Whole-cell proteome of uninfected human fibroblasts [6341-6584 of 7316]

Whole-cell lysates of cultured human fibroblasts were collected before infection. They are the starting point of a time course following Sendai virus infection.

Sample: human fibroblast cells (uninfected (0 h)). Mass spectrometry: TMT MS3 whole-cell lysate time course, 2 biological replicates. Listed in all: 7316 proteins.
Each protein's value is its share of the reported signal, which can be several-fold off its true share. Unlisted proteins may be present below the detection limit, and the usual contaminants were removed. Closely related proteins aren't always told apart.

| gene | name | organism | share (ppm) |
| --- | --- | --- | --- |
| PPP1R14B | Protein phosphatase 1 regulatory subunit 14B | Homo sapiens | 17 |
| LRP11 | Low-density lipoprotein receptor-related protein 11 | Homo sapiens | 17 |
| UBE2A | Ubiquitin-conjugating enzyme E2 A | Homo sapiens | 17 |
| GRB10 | Growth factor receptor-bound protein 10 | Homo sapiens | 17 |
| FBXO9 | F-box only protein 9 | Homo sapiens | 17 |
| BBS7 | BBSome complex member BBS7 | Homo sapiens | 17 |
| ANGPT1 | Angiopoietin-1 | Homo sapiens | 17 |
| POLI | DNA polymerase iota | Homo sapiens | 17 |
| ISOC1 | Isochorismatase domain-containing protein 1 | Homo sapiens | 17 |
| CHCHD2P9 | Putative coiled-coil-helix-coiled-coil-helix domain-containing protein CHCHD2P9, mitochondrial | Homo sapiens | 17 |
| XYLB | Xylulose kinase | Homo sapiens | 17 |
| FBXO3 | F-box only protein 3 | Homo sapiens | 17 |
| PTPN18 | Tyrosine-protein phosphatase non-receptor type 18 | Homo sapiens | 17 |
| SMPD1 | Sphingomyelin phosphodiesterase | Homo sapiens | 17 |
| FBLN5 | Fibulin-5 | Homo sapiens | 17 |
| APBB1 | Amyloid beta precursor protein binding family B member 1 | Homo sapiens | 17 |
| TMEM106B | Transmembrane protein 106B | Homo sapiens | 17 |
| IMPA2 | Inositol monophosphatase 2 | Homo sapiens | 17 |
| ATG4C | Cysteine protease ATG4C | Homo sapiens | 17 |
| KATNIP | Katanin-interacting protein | Homo sapiens | 17 |
| PPL | Periplakin | Homo sapiens | 17 |
| ATAD5 | ATPase family AAA domain-containing protein 5 | Homo sapiens | 17 |
| ZFAND5 | AN1-type zinc finger protein 5 | Homo sapiens | 17 |
| CROCC2 | Ciliary rootlet coiled-coil protein 2 | Homo sapiens | 17 |
| AKIRIN2 | Akirin-2 | Homo sapiens | 17 |
| OSBPL10 | Oxysterol-binding protein-related protein 10 | Homo sapiens | 17 |
| AMPD3 | AMP deaminase 3 | Homo sapiens | 17 |
| L3MBTL2 | Lethal(3)malignant brain tumor-like protein 2 | Homo sapiens | 17 |
| NHSL2 | NHS-like protein 2 | Homo sapiens | 17 |
| BLZF1 | Golgin-45 | Homo sapiens | 17 |
| CPAP | Centrosomal P4.1-associated protein | Homo sapiens | 17 |
| ANKRD49 | Ankyrin repeat domain-containing protein 49 | Homo sapiens | 17 |
| ENOX1 | Ecto-NOX disulfide-thiol exchanger 1 | Homo sapiens | 17 |
| ADAM19 | Disintegrin and metalloproteinase domain-containing protein 19 | Homo sapiens | 17 |
| PMF1 | Polyamine-modulated factor 1 | Homo sapiens | 17 |
| PKNOX1 | Homeobox protein PKNOX1 | Homo sapiens | 17 |
| TMEM192 | Transmembrane protein 192 | Homo sapiens | 17 |
| RNF167 | E3 ubiquitin-protein ligase RNF167 | Homo sapiens | 17 |
| SLC44A1 | Choline transporter-like protein 1 | Homo sapiens | 17 |
| WASF1 | Actin-binding protein WASF1 | Homo sapiens | 17 |
| MPHOSPH9 | M-phase phosphoprotein 9 | Homo sapiens | 17 |
| WDR20 | WD repeat-containing protein 20 | Homo sapiens | 17 |
| H2AC21 | Histone H2A type 2-B | Homo sapiens | 17 |
| TBPL1 | TATA box-binding protein-like 1 | Homo sapiens | 17 |
| FOXP4 | Forkhead box protein P4 | Homo sapiens | 17 |
| TOX2 | TOX high mobility group box family member 2 | Homo sapiens | 17 |
| PYCARD | Apoptosis-associated speck-like protein containing a CARD | Homo sapiens | 17 |
| ACADS | Short-chain specific acyl-CoA dehydrogenase, mitochondrial | Homo sapiens | 17 |
| B3GALNT2 | UDP-GalNAc:beta-1,3-N-acetylgalactosaminyltransferase 2 | Homo sapiens | 17 |
| UBAC2 | Ubiquitin-associated domain-containing protein 2 | Homo sapiens | 17 |
| ZNRF2 | E3 ubiquitin-protein ligase ZNRF2 | Homo sapiens | 16 |
| NARF | Nuclear prelamin A recognition factor | Homo sapiens | 16 |
| ZHX1 | Zinc fingers and homeoboxes protein 1 | Homo sapiens | 16 |
| PHLDA1 | Pleckstrin homology-like domain family A member 1 | Homo sapiens | 16 |
| ARMC5 | Armadillo repeat-containing protein 5 | Homo sapiens | 16 |
| KCTD3 | BTB/POZ domain-containing protein KCTD3 | Homo sapiens | 16 |
| TIMELESS | Protein timeless homolog | Homo sapiens | 16 |
| PMAIP1 | Phorbol-12-myristate-13-acetate-induced protein 1 | Homo sapiens | 16 |
| SIDT2 | SID1 transmembrane family member 2 | Homo sapiens | 16 |
| WDR37 | WD repeat-containing protein 37 | Homo sapiens | 16 |
| PHLPP2 | PH domain leucine-rich repeat-containing protein phosphatase 2 | Homo sapiens | 16 |
| HEMK2 | Methyltransferase HEMK2 | Homo sapiens | 16 |
| TFPI | Tissue factor pathway inhibitor | Homo sapiens | 16 |
| NR2F1 | COUP transcription factor 1 | Homo sapiens | 16 |
| USP42 | Ubiquitin carboxyl-terminal hydrolase 42 | Homo sapiens | 16 |
| YJU2B | Probable splicing factor YJU2B | Homo sapiens | 16 |
| DPY19L4 | Probable C-mannosyltransferase DPY19L4 | Homo sapiens | 16 |
| HOXC11 | Homeobox protein Hox-C11 | Homo sapiens | 16 |
| RPS6KA5 | Ribosomal protein S6 kinase alpha-5 | Homo sapiens | 16 |
| SETMAR | Histone-lysine N-methyltransferase SETMAR | Homo sapiens | 16 |
| HS2ST1 | Heparan sulfate 2-O-sulfotransferase 1 | Homo sapiens | 16 |
| ALMS1 | Centrosome-associated protein ALMS1 | Homo sapiens | 16 |
| CDT1 | DNA replication factor Cdt1 | Homo sapiens | 16 |
| CSNK1D | Casein kinase I isoform delta | Homo sapiens | 16 |
| FAM76B | Protein FAM76B | Homo sapiens | 16 |
| SLC39A7 | Zinc transporter SLC39A7 | Homo sapiens | 16 |
| FUNDC2 | FUN14 domain-containing protein 2 | Homo sapiens | 16 |
| SEMA7A | Semaphorin-7A | Homo sapiens | 16 |
| SLC9A6 | Sodium/hydrogen exchanger 6 | Homo sapiens | 16 |
| SNX25 | Sorting nexin-25 | Homo sapiens | 16 |
| HMG20A | High mobility group protein 20A | Homo sapiens | 16 |
| PLEKHJ1 | Pleckstrin homology domain-containing family J member 1 | Homo sapiens | 16 |
| CHTF18 | Chromosome transmission fidelity protein 18 homolog | Homo sapiens | 16 |
| NDUFAF5 | Arginine-hydroxylase NDUFAF5, mitochondrial | Homo sapiens | 16 |
| DNAJB14 | DnaJ homolog subfamily B member 14 | Homo sapiens | 16 |
| SP110 | Sp110 nuclear body protein | Homo sapiens | 16 |
| PUM2 | Pumilio homolog 2 | Homo sapiens | 16 |
| CDK5RAP1 | Mitochondrial tRNA methylthiotransferase CDK5RAP1 | Homo sapiens | 16 |
| PLEKHF1 | Pleckstrin homology domain-containing family F member 1 | Homo sapiens | 16 |
| TTC31 | Tetratricopeptide repeat protein 31 | Homo sapiens | 16 |
| TRAF3 | TNF receptor-associated factor 3 | Homo sapiens | 16 |
| NFATC3 | Nuclear factor of activated T-cells, cytoplasmic 3 | Homo sapiens | 16 |
| TGFBR2 | TGF-beta receptor type-2 | Homo sapiens | 16 |
| ZNF770 | Zinc finger protein 770 | Homo sapiens | 16 |
| CRIPT | Cysteine-rich PDZ-binding protein | Homo sapiens | 16 |
| AKTIP | AKT-interacting protein | Homo sapiens | 16 |
| MRGBP | MRG/MORF4L-binding protein | Homo sapiens | 16 |
| CALHM2 | Calcium homeostasis modulator protein 2 | Homo sapiens | 16 |
| ZNF407 | Zinc finger protein 407 | Homo sapiens | 16 |
| DUS1L | tRNA-dihydrouridine(16/17) synthase [NAD(P)(+)]-like | Homo sapiens | 16 |
| IBA57 | Iron-sulfur cluster assembly factor IBA57, mitochondrial | Homo sapiens | 16 |
| CDK9 | Cyclin-dependent kinase 9 | Homo sapiens | 16 |
| TUBB2B | Tubulin beta-2B chain | Homo sapiens | 16 |
| CDAN1 | Codanin-1 | Homo sapiens | 16 |
| RBIS | Ribosomal biogenesis factor | Homo sapiens | 16 |
| ATP9B | Probable phospholipid-transporting ATPase IIB | Homo sapiens | 16 |
| IFT52 | Intraflagellar transport protein 52 homolog | Homo sapiens | 16 |
| PLEKHA4 | Pleckstrin homology domain-containing family A member 4 | Homo sapiens | 16 |
| GPALPP1 | GPALPP motifs-containing protein 1 | Homo sapiens | 16 |
| NUDT12 | NAD-capped RNA hydrolase NUDT12 | Homo sapiens | 16 |
| F2R | Proteinase-activated receptor 1 | Homo sapiens | 16 |
| MAPK11 | Mitogen-activated protein kinase 11 | Homo sapiens | 16 |
| CDC25C | M-phase inducer phosphatase 3 | Homo sapiens | 16 |
| SYVN1 | E3 ubiquitin-protein ligase synoviolin | Homo sapiens | 16 |
| RIC1 | Guanine nucleotide exchange factor subunit RIC1 | Homo sapiens | 16 |
| ENTR1 | Endosome-associated-trafficking regulator 1 | Homo sapiens | 16 |
| SOX13 | Transcription factor SOX-13 | Homo sapiens | 16 |
| RNF169 | E3 ubiquitin-protein ligase RNF169 | Homo sapiens | 16 |
| SLC20A1 | Sodium-dependent phosphate transporter 1 | Homo sapiens | 16 |
| STARD3NL | STARD3 N-terminal-like protein | Homo sapiens | 16 |
| NISCH | Nischarin | Homo sapiens | 16 |
| TNKS | Poly [ADP-ribose] polymerase tankyrase-1 | Homo sapiens | 16 |
| STXBP6 | Syntaxin-binding protein 6 | Homo sapiens | 16 |
| DERL2 | Derlin-2 | Homo sapiens | 16 |
| GDPGP1 | GDP-D-glucose phosphorylase 1 | Homo sapiens | 16 |
| PPCDC | Phosphopantothenoylcysteine decarboxylase | Homo sapiens | 16 |
| FERRY3 | Ferry endosomal RAB5 effector complex subunit 3 | Homo sapiens | 16 |
| RAP2A | Ras-related protein Rap-2a | Homo sapiens | 16 |
| IGFN1 | Immunoglobulin-like and fibronectin type III domain-containing protein 1 | Homo sapiens | 16 |
| SELENOO | Protein adenylyltransferase SelO, mitochondrial | Homo sapiens | 16 |
| SYPL2 | Synaptophysin-like protein 2 | Homo sapiens | 16 |
| CCDC85A | Coiled-coil domain-containing protein 85A | Homo sapiens | 16 |
| APLF | Aprataxin and PNK-like factor | Homo sapiens | 16 |
| FGD1 | FYVE, RhoGEF and PH domain-containing protein 1 | Homo sapiens | 16 |
| USP22 | Ubiquitin carboxyl-terminal hydrolase 22 | Homo sapiens | 16 |
| TRPT1 | tRNA 2'-phosphotransferase 1 | Homo sapiens | 16 |
| SPNS1 | Protein spinster homolog 1 | Homo sapiens | 16 |
| CNNM3 | Metal transporter CNNM3 | Homo sapiens | 16 |
| KIAA0930 | Uncharacterized protein KIAA0930 | Homo sapiens | 16 |
| ISG20 | Interferon-stimulated gene 20 kDa protein | Homo sapiens | 15 |
| OTUD5 | OTU domain-containing protein 5 | Homo sapiens | 15 |
| MGRN1 | E3 ubiquitin-protein ligase MGRN1 | Homo sapiens | 15 |
| CDK2AP1 | Cyclin-dependent kinase 2-associated protein 1 | Homo sapiens | 15 |
| DNASE1L1 | Deoxyribonuclease-1-like 1 | Homo sapiens | 15 |
| SAMD8 | Sphingomyelin synthase-related protein 1 | Homo sapiens | 15 |
| KIAA0232 | Uncharacterized protein KIAA0232 | Homo sapiens | 15 |
| PLD2 | Phospholipase D2 | Homo sapiens | 15 |
| SH3GL2 | Endophilin-A1 | Homo sapiens | 15 |
| TMEM168 | Transmembrane protein 168 | Homo sapiens | 15 |
| ZNF511 | Zinc finger protein 511 | Homo sapiens | 15 |
| WDR24 | GATOR2 complex protein WDR24 | Homo sapiens | 15 |
| EEF1AKMT2 | EEF1A lysine methyltransferase 2 | Homo sapiens | 15 |
| AGPAT5 | 1-acyl-sn-glycerol-3-phosphate acyltransferase epsilon | Homo sapiens | 15 |
| NMRAL1 | NmrA-like family domain-containing protein 1 | Homo sapiens | 15 |
| DCAF5 | DDB1- and CUL4-associated factor 5 | Homo sapiens | 15 |
| CNEP1R1 | Nuclear envelope phosphatase-regulatory subunit 1 | Homo sapiens | 15 |
| HUS1 | Checkpoint protein HUS1 | Homo sapiens | 15 |
| MAP1LC3B | Microtubule-associated protein 1 light chain 3 beta | Homo sapiens | 15 |
| RDH14 | Retinol dehydrogenase 14 | Homo sapiens | 15 |
| DLG3 | Disks large homolog 3 | Homo sapiens | 15 |
| NAPB | Beta-soluble NSF attachment protein | Homo sapiens | 15 |
| NPHP3 | Nephrocystin-3 | Homo sapiens | 15 |
| MRPS16 | Small ribosomal subunit protein bS16m | Homo sapiens | 15 |
| F8 | Coagulation factor VIII | Homo sapiens | 15 |
| MFSD11 | UNC93-like protein MFSD11 | Homo sapiens | 15 |
| FBXL6 | F-box/LRR-repeat protein 6 | Homo sapiens | 15 |
| NEO1 | Neogenin | Homo sapiens | 15 |
| HSCB | Iron-sulfur cluster co-chaperone protein HscB | Homo sapiens | 15 |
| RELL1 | RELT-like protein 1 | Homo sapiens | 15 |
| AGAP1 | Arf-GAP with GTPase, ANK repeat and PH domain-containing protein 1 | Homo sapiens | 15 |
| RPS19BP1 | Active regulator of SIRT1 | Homo sapiens | 15 |
| ULBP3 | UL16-binding protein 3 | Homo sapiens | 15 |
| ABRAXAS1 | BRCA1-A complex subunit Abraxas 1 | Homo sapiens | 15 |
| MRPL52 | Large ribosomal subunit protein mL52 | Homo sapiens | 15 |
| ARL6IP6 | ADP-ribosylation factor-like protein 6-interacting protein 6 | Homo sapiens | 15 |
| TRAPPC1 | Trafficking protein particle complex subunit 1 | Homo sapiens | 15 |
| BICRA | BRD4-interacting chromatin-remodeling complex-associated protein | Homo sapiens | 15 |
| INPP5B | Type II inositol 1,4,5-trisphosphate 5-phosphatase | Homo sapiens | 15 |
| ALG11 | GDP-Man:Man(3)GlcNAc(2)-PP-Dol alpha-1,2-mannosyltransferase | Homo sapiens | 15 |
| TMEM51 | Transmembrane protein 51 | Homo sapiens | 15 |
| TMEM248 | Transmembrane protein 248 | Homo sapiens | 15 |
| SAV1 | Protein salvador homolog 1 | Homo sapiens | 15 |
| MACIR | Macrophage immunometabolism regulator | Homo sapiens | 15 |
| TRMT61B | tRNA (adenine(58)-N(1))-methyltransferase, mitochondrial | Homo sapiens | 15 |
| NSMCE1 | Non-structural maintenance of chromosomes element 1 homolog | Homo sapiens | 15 |
| CYTH2 | Cytohesin-2 | Homo sapiens | 15 |
| TTC9C | Tetratricopeptide repeat protein 9C | Homo sapiens | 15 |
| RASSF2 | Ras association domain-containing protein 2 | Homo sapiens | 15 |
| SEC11C | Signal peptidase complex catalytic subunit SEC11C | Homo sapiens | 15 |
| RIT1 | GTP-binding protein Rit1 | Homo sapiens | 15 |
| APBA2 | Amyloid-beta A4 precursor protein-binding family A member 2 | Homo sapiens | 15 |
| DUSP11 | RNA/RNP complex-1-interacting phosphatase | Homo sapiens | 15 |
| LUC7L2 | Putative RNA-binding protein Luc7-like 2 | Homo sapiens | 15 |
| INHBA | Inhibin beta A chain | Homo sapiens | 15 |
| LACC1 | Purine nucleoside phosphorylase LACC1 | Homo sapiens | 15 |
| DTX2 | Probable E3 ubiquitin-protein ligase DTX2 | Homo sapiens | 15 |
| RNF146 | E3 ubiquitin-protein ligase RNF146 | Homo sapiens | 15 |
| SLC25A46 | Mitochondrial outer membrane protein SLC25A46 | Homo sapiens | 15 |
| NUFIP1 | FMR1-interacting protein NUFIP1 | Homo sapiens | 15 |
| ZNF827 | Zinc finger protein 827 | Homo sapiens | 15 |
| CLP1 | Polyribonucleotide 5'-hydroxyl-kinase Clp1 | Homo sapiens | 15 |
| POTEKP | Putative beta-actin-like protein 3 | Homo sapiens | 15 |
| HN | Hemagglutinin-neuraminidase | Sendai virus | 15 |
| DAD1 | Dolichyl-diphosphooligosaccharide--protein glycosyltransferase subunit DAD1 | Homo sapiens | 15 |
| ASPHD1 | Aspartate beta-hydroxylase domain-containing protein 1 | Homo sapiens | 15 |
| MRPS14 | Small ribosomal subunit protein uS14m | Homo sapiens | 15 |
| CBFA2T2 | Protein CBFA2T2 | Homo sapiens | 15 |
| STARD9 | StAR-related lipid transfer protein 9 | Homo sapiens | 15 |
| PARL | Presenilin-associated rhomboid-like protein, mitochondrial | Homo sapiens | 15 |
| SLC25A16 | Solute carrier family 25 member 16 | Homo sapiens | 15 |
| SLX4 | Structure-specific endonuclease subunit SLX4 | Homo sapiens | 15 |
| MAP3K5 | Mitogen-activated protein kinase kinase kinase 5 | Homo sapiens | 15 |
| REV3L | DNA polymerase zeta catalytic subunit | Homo sapiens | 15 |
| UQCC2 | Ubiquinol-cytochrome c reductase complex assembly factor 2 | Homo sapiens | 15 |
| POLR2K | DNA-directed RNA polymerases I, II, and III subunit RPABC4 | Homo sapiens | 15 |
| RBMXL1 | RNA binding motif protein, X-linked-like-1 | Homo sapiens | 15 |
| CXXC5 | CXXC-type zinc finger protein 5 | Homo sapiens | 15 |
| LENG9 | Leukocyte receptor cluster member 9 | Homo sapiens | 15 |
| NDUFA5 | NADH dehydrogenase [ubiquinone] 1 alpha subcomplex subunit 5 | Homo sapiens | 15 |
| CASP8 | Caspase-8 | Homo sapiens | 15 |
| TMEM147 | BOS complex subunit TMEM147 | Homo sapiens | 14 |
| CARNMT1 | Carnosine N-methyltransferase | Homo sapiens | 14 |
| POT1 | Protection of telomeres protein 1 | Homo sapiens | 14 |
| THEM6 | Protein THEM6 | Homo sapiens | 14 |
| RHOC | Rho-related GTP-binding protein RhoC | Homo sapiens | 14 |
| KIRREL3 | Kin of IRRE-like protein 3 | Homo sapiens | 14 |
| MINDY2 | Ubiquitin carboxyl-terminal hydrolase MINDY-2 | Homo sapiens | 14 |
| TTC38 | Tetratricopeptide repeat protein 38 | Homo sapiens | 14 |
| MT1E | Metallothionein-1E | Homo sapiens | 14 |
| NPEPL1 | Probable aminopeptidase NPEPL1 | Homo sapiens | 14 |
| PABIR1 | PPP2R1A-PPP2R2A-interacting phosphatase regulator 1 | Homo sapiens | 14 |
| PROSER1 | Proline and serine-rich protein 1 | Homo sapiens | 14 |
| KDM4B | Lysine-specific demethylase 4B | Homo sapiens | 14 |
| DENND6A | Protein DENND6A | Homo sapiens | 14 |
| RHBDD3 | Rhomboid domain-containing protein 3 | Homo sapiens | 14 |
| IRS2 | Insulin receptor substrate 2 | Homo sapiens | 14 |
| SPOUT1 | 28S rRNA (uridine-N(3))-methyltransferase | Homo sapiens | 14 |
| ERICH1 | Glutamate-rich protein 1 | Homo sapiens | 14 |
| TSC22D4 | TSC22 domain family protein 4 | Homo sapiens | 14 |
| SPATA2 | Spermatogenesis-associated protein 2 | Homo sapiens | 14 |
| WASH6P | WAS protein family homolog 6 | Homo sapiens | 14 |
| MRPL32 | Large ribosomal subunit protein bL32m | Homo sapiens | 14 |
| TAF12 | Transcription initiation factor TFIID subunit 12 | Homo sapiens | 14 |
| FRS2 | Fibroblast growth factor receptor substrate 2 | Homo sapiens | 14 |